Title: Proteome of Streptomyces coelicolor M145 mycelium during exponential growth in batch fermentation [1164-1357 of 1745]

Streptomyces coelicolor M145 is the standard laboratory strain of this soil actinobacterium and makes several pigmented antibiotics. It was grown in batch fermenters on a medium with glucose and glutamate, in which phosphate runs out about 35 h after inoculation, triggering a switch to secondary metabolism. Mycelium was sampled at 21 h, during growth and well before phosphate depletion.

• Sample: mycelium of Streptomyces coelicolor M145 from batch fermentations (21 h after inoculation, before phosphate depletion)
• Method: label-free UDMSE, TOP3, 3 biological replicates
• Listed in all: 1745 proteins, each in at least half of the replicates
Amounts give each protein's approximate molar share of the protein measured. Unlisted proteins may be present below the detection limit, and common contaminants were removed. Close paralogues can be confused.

id	description	amount (ppm)	seen_in
SCO0219	putative nitrate reductase delta chain NarI2	110	3/3
SCO2576	phosphoglycerate mutase	110	3/3
SCO4436	putative lyase	110	2/3
SCO4409	putative RNA polymerase sigma factor	110	3/3
SCO6743	putative transcriptional accessory protein	110	3/3
SCO0579	putative ribose 5-phosphate isomerase	110	3/3
SCO6789	putative fatty oxidation protein	110	3/3
SCO0169	CBS domain-containing protein	110	3/3
SCO3307	SAM-dependent methyltransferase	110	3/3
SCO0246	putative integral membrane protein	110	3/3
SCO5732	Uncharacterized protein	110	3/3
SCO0493	putative ABC-transporter transmembrane protein	110	3/3
tdh	L-threonine 3-dehydrogenase	110	2/3
SCO5249	putative nucleotide-binding protein	110	3/3
pkaB	Serine/threonine-protein kinase PkaB	110	2/3
SCO2338	putative O-methyltransferase	110	3/3
tyrS	Tyrosine--tRNA ligase	110	3/3
SCO0546	pyruvate carboxylase	110	3/3
SCO4136	Metal-sensitive transcriptional regulator	110	3/3
SCO4236	putative tRNA/rRNA methyltransferase	110	3/3
SCO2068	putative secreted alkaline phosphatase	110	3/3
SCO7597	ATPase BadF/BadG/BcrA/BcrD type domain-containing protein	110	3/3
SCO2477	putative 3-oxoacyl-[acyl-carrier protein] reductase	110	3/3
SCO2829	probable amino acid ABC transporter protein_ integral membrane component.	110	2/3
SCO5170	putative tetR-family transcriptional regulator	110	3/3
SCO4587	NADPH-dependent FMN reductase-like domain-containing protein	110	3/3
SCO6794	putative membrane protein.	110	3/3
SCO0923	putative reductase flavoprotein subunit	110	3/3
SCO3498	putative secreted protein	110	3/3
SCO4301	putative DNA-binding protein	110	3/3
SCO2668	VWFA domain-containing protein	110	3/3
SCO7730	N-acetyltransferase domain-containing protein	110	3/3
SCO1013	putative mut-like protein	110	3/3
SCO1366	Transcription regulator PadR N-terminal domain-containing protein	110	3/3
SCO4052	putative glucose 1-dehydrogenase	110	3/3
SCO4205	YbjN domain-containing protein	110	3/3
argB	Acetylglutamate kinase	110	3/3
SCO2538	Cytidine deaminase	110	3/3
SCO7555	putative solute binding lipoprotein	110	3/3
SCO6140	putative two-component system response regulator	110	3/3
metE	5-methyltetrahydropteroyltriglutamate--homocysteine methyltransferase	110	3/3
SCO0262	putative LysR-family transcriptional regulator	110	3/3
SCO3333	putative hydrolase	110	3/3
SCO0189	putative dehydrogenase	110	3/3
SCO2822	putative decarboxylase	110	3/3
SCO5151	Uncharacterized protein	110	3/3
SCO0954	putative acetyltransferase	110	3/3
SCO3048	putative membrane protein	110	3/3
SCO3370	putative large ATP-binding protein	110	3/3
SCO7486	putative ROK-family transcriptional regulator	110	3/3
SCO0499	putative formyltransferase	110	3/3
SCO0305	TIR domain-containing protein	110	3/3
cobT	Nicotinate-nucleotide--dimethylbenzimidazole phosphoribosyltransferase	110	3/3
SCO5679	putative aldehyde dehydrogenase	110	3/3
SCO1691	putative tetR transcriptional regulator	100	3/3
SCO4595	putative oxidoreductase	100	3/3
fbiC	FO synthase	100	3/3
trkA	Trk system potassium uptake protein TrkA	100	3/3
hisH	Imidazole glycerol phosphate synthase subunit HisH	100	3/3
SCO4325	cold shock protein B	100	3/3
SCO4945	putative dehydrogenase	100	3/3
SCO1340	DinB family protein	100	3/3
SCO4474	putative integral membrane protein	100	3/3
SCO4058	ATPase	100	3/3
xseA	Exodeoxyribonuclease 7 large subunit	100	3/3
SCO1630	putative integral membrane protein	100	3/3
SCO6246	transcriptional regulator for glyoxylate bypass	100	3/3
SCO4137	DUF47 domain-containing protein	100	3/3
SCO3923	Uncharacterized protein SCO3923	100	3/3
SCO6732	putative fatty acid oxidative multifunctional enzyme	100	3/3
SCO4756	YCII-related domain-containing protein	100	3/3
SCO6265	gamma-butyrolactone binding protein	100	3/3
SCO5901	Uncharacterized RNA methyltransferase SCO5901	100	3/3
SCO3032	putative secreted protein	100	3/3
SCO1681	putative gluconate dehydrogenase	100	3/3
SCO5890	putative 8-amino-7-oxononanoate synthase	100	3/3
SCO0385	putative membrane protein	100	3/3
SCO5546	Fumarylacetoacetate hydrolase family protein	100	3/3
SCO6979	probable solute-binding lipoprotein.	100	3/3
SCO0191	putative lycopene cyclase	100	3/3
SCO3146	putative secreted protein	100	3/3
SCO5258	ATP-binding protein	100	3/3
SCO0435	aminotransferase	100	3/3
recN	DNA repair protein RecN	100	3/3
SCO2122	Phospholipid/glycerol acyltransferase domain-containing protein	100	3/3
SCO5136	putative aminotransferase	100	3/3
SCO5265	DUF4097 domain-containing protein	100	3/3
SCO6195	putative acetyl-coenzyme A synthetase	100	3/3
SCO4006	putative fatty acid CoA ligase	99	2/3
SCO1870	DUF1349 domain-containing protein	98	3/3
SCO3261	putative ATP-binding protein	98	2/3
SCO2524	Uncharacterized protein	98	3/3
SCO3929	Tetratricopeptide repeat protein	98	3/3
SCO7554	putative lacI-family transcriptional regulator	98	3/3
SCO4724	methionine aminopeptidase	98	3/3
SCO3433	Clp R domain-containing protein	98	3/3
SCO0797	putative integral membrane protein.	98	3/3
SCO7307	putative LysR-family transcriptional regulator	98	3/3
SCO5700	putative kinase	98	3/3
tuf3	Elongation factor Tu-3	98	3/3
SCO6375	putative secreted protein	97	2/3
SCO2005	Thioesterase domain-containing protein	97	3/3
SCO2383	putative secreted protein	97	3/3
SCO2065	DUF2252 domain-containing protein	97	3/3
SCO2094	putative regulatory protein	97	3/3
SCO5409	putative membrane protein	97	3/3
SCO5796	conserved hypothetical protein SC4H2.17	97	3/3
SCO1560	putative phosphatase	97	3/3
SCO1407	Chromosome segregation ATPase	97	3/3
rnhA	Ribonuclease HI	97	3/3
SCO3089	putative ABC transporter ATP-binding protein	96	2/3
SCO1853	precorrin-2 C20-methyltransferase (EC 2.1.1.130)	96	3/3
nadK2	NAD kinase 2	96	3/3
SCO1587	putative transcriptional regulator	96	3/3
SCO4259	putative AAA family ATPase	96	3/3
SCO3914	putative transcriptional regulator	96	3/3
SCO6484	PAS domain-containing protein	96	3/3
SCO0887	putative TetR-family transcriptional regulator.	96	3/3
SCO3748	cold shock protein	96	3/3
SCO4884	putative lipoprotein	96	3/3
pdxH	Pyridoxine/pyridoxamine 5'-phosphate oxidase	95	3/3
SCO0622	putative tetR-family transcriptional regulator	95	3/3
SCO5102	putative mutT-like protein	95	3/3
SCO3086	putative lipoprotein	95	3/3
SCO3546	putative small secreted protein	95	3/3
SCO1485	putative integral membrane protein	95	3/3
SCO3153	conserved hypothetical protein	95	3/3
SCO2996	putative ABC transporter ATP-binding protein	94	3/3
SCO2371	pyruvate dehydrogenase E1 component	94	3/3
pgl	6-phosphogluconolactonase	94	3/3
SCO4017	iron dependent repressor	94	3/3
SCO5260	secreted protein	94	3/3
SCO2380	Beta-lactamase-related domain-containing protein	94	3/3
SCO2238	NAD(+) synthase (glutamine-hydrolysing)	94	3/3
kdpB	Potassium-transporting ATPase ATP-binding subunit	93	3/3
fusB	Elongation factor G 2	93	2/3
SCO6103	putative acetyltransferase	93	3/3
SCO1842	Uncharacterized protein	93	3/3
SCO1637	WYL domain-containing protein	93	3/3
SCO5478	oligopeptide transport system integral membrane protein	93	3/3
hisN	Histidinol-phosphatase	93	3/3
SCO1337	putative oxidoreductase	93	3/3
SCO6772	Tyrosine specific protein phosphatases domain-containing protein	93	3/3
rex	Redox-sensing transcriptional repressor Rex	93	3/3
SCO5598	putative signal peptidase I	92	3/3
pkaA	Serine/threonine-protein kinase PkaA	92	3/3
SCO6134	putative regulatory protein	92	3/3
SCO0462	putative oxidoreductase	91	3/3
SCO5693	putative acyl CoA dehydrogenase	91	3/3
ddl	D-alanine--D-alanine ligase	91	3/3
SCO2508	putative metal uptake regulation protein	91	3/3
fbiA	Phosphoenolpyruvate transferase	91	3/3
SCO3913	N-acetyltransferase domain-containing protein	91	3/3
SCO5676	putative 4-aminobutyrate aminotransferase	91	3/3
SCO0018	ANTAR domain-containing protein	91	3/3
SCO7632	GlcNAc-PI de-N-acetylase	91	3/3
SCO3841	DUF2252 domain-containing protein	90	3/3
SCO4198	putative DNA-binding protein	90	3/3
SCO5288	Protein phosphatase 2C domain-containing protein	90	2/3
SCO0198	UspA domain-containing protein	90	3/3
SCO4895	putative ECF sigma factor	90	3/3
SCO6433	(S)-ureidoglycine aminohydrolase cupin domain-containing protein	90	3/3
SCO5256	Zinc finger CGNR domain-containing protein	90	3/3
SCO2346	putative hydrolase	90	3/3
SCO2317	putative methyltransferase	90	3/3
SCO6091	putative integral membrane protein	90	3/3
SCO5545	Uncharacterized protein	90	3/3
gmk	Guanylate kinase	90	3/3
SCO3893	Serine/threonine protein kinase	89	3/3
SCO2520	putative membrane protein	89	3/3
SCO1868	Aminotransferase class V domain-containing protein	89	3/3
SCO4948	nitrate reductase beta chain NarH3	89	3/3
ispD	2-C-methyl-D-erythritol 4-phosphate cytidylyltransferase	89	3/3
SCO1510	putative peptidyl-prolyl cis-trans isomerase	89	3/3
SCO7139	putative aldehyde dehydrogenase	89	3/3
SCO0260	ABM domain-containing protein	89	3/3
SCO0913	hypothetical protein	89	3/3
SCO5878	polyketide synthase RedX	89	3/3
SCO6996	putative RNA polymerase sigma factor	89	3/3
SCO6960	DUF4916 domain-containing protein	88	3/3
SCO6272	putative secreted FAD-binding protein	88	3/3
SCO5813	Uncharacterized protein	88	3/3
SCO2610	rod shape-determining protein	88	3/3
SCO7072	DhaL domain-containing protein	88	3/3
SCO5244	anti-sigma factor	88	3/3
SCO3780	putative sugar hydrolase	88	3/3
sepF2	Cell division protein SepF 2	87	3/3
SCO1777	Trehalase	87	3/3
SCO0882	Uncharacterized protein	87	3/3
SCO4949	nitrate reductase delta chain NarJ3	87	2/3
SCO2117	putative anthranilate synthase	87	3/3
SCO3009	conserved hypothetical protein	87	3/3
thrB	Homoserine kinase	87	3/3
SCO4631	HNH nuclease domain-containing protein	86	3/3